Title: PC P-40:1

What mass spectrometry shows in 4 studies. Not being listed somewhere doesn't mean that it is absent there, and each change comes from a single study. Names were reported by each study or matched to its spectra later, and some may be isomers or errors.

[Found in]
blood serum (Mus musculus) | 1 study
cerebral cortex (Mus musculus) | 1 study
cultured cells (Trypanosoma brucei brucei) | 1 study

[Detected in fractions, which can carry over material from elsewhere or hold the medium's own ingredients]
frontal cortex, extracellular vesicles (Homo sapiens) | 1 study

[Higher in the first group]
MMV688776 (0.5 µM, 5 h) vs DMSO [cultured bloodstream-form Trypanosoma brucei brucei strain 427 cells]: 2.3× (n=3)